Saccharomyces cerevisiae ADE4 (Amidophosphoribosyltransferase) [P04046]

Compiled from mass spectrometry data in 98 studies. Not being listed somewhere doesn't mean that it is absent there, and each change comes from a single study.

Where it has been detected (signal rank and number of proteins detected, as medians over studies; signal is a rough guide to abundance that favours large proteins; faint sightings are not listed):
- cultured cells; no. 600 of 2800 (91 studies, middle half 400 to 720)
- meiotic cells; no. 600 of 2600 (1 study)
- colonies; no. 1000 of 2500 (1 study)

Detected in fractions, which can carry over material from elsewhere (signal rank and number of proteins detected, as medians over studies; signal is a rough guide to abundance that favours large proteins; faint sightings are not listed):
- cultured cells, size-exclusion fraction 5 (high molecular weight); no. 43 of 610 (1 study)
- cultured cells, size-exclusion fraction 6 (high molecular weight); no. 66 of 580 (1 study)
- cultured cells, soluble fraction; no. 450 of 2700 (2 studies, 320 to 570)
- cultured cells, cytosol; no. 500 of 2600 (1 study)
- cultured cells, vacuoles; no. 470 of 2100 (1 study)
- cultured cells, chromatin; no. 710 of 4000 (1 study)
- cultured cells, insoluble fraction; no. 700 of 3000 (2 studies, 680 to 730)
- cultured cells, crude membranes; no. 760 of 3500 (1 study)
- cultured cells, nucleus; no. 840 of 3400 (1 study)
- cultured cells, mitochondria; no. 1100 of 4100 (1 study)

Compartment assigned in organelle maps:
- cytosol; yeast cells

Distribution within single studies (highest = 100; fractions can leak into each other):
- fractions of cultured cells: whole 100, crude membranes 35, carbonate-washed membranes 22, ER membranes, Rtn1 immunoisolation 6
- fractions of cultured cells: 100 kDa filter retentate 100, 50 kDa filter retentate 7
- fractions of cultured cells: cytosol 100, 1,000 g pellet 29, 3,000 g pellet 28, 6,000 g pellet 23, down to 78,000 g pellet 16

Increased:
- nitrogen limitation (C/N 50) vs carbon limitation — Saccharomyces cerevisiae chemostat cultures at dilution rate 0.2 per hour — 2× (n=2)
- nitrogen limitation (C/N 115) vs carbon limitation — Saccharomyces cerevisiae chemostat cultures at dilution rate 0.2 per hour — 2.5× (n=2)
- 41°C for 4 h vs 25°C, in wild-type — Saccharomyces cerevisiae BY4741 cells grown in YPD — 1.5× (n=3)
- desiccated and rehydrated soluble fraction vs total lysate — clarified lysate of Saccharomyces cerevisiae BY4742 cells from log-phase culture — 1.6× (n=3)

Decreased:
- tunicamycin (4 h) vs untreated — wild-type Saccharomyces cerevisiae cells grown in SCD medium — 1.5× (n=4)

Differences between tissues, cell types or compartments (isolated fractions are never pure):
- pellet vs supernatant fraction, unstressed — high-speed sedimentation fractions of cross-linked lysate of Saccharomyces cerevisiae cells expressing Myc-tagged Tpk3 — 7.9× lower (n=3)
- Elo3-isolated ER membranes vs whole cell lysate — Saccharomyces cerevisiae cells expressing Elo3 bait grown in SCD complete medium — 2.9× lower (n=3)
- Rtn1-isolated ER membranes vs whole cell lysate — Saccharomyces cerevisiae cells expressing Rtn1 bait grown in SCD complete medium — 3.1× lower (n=3)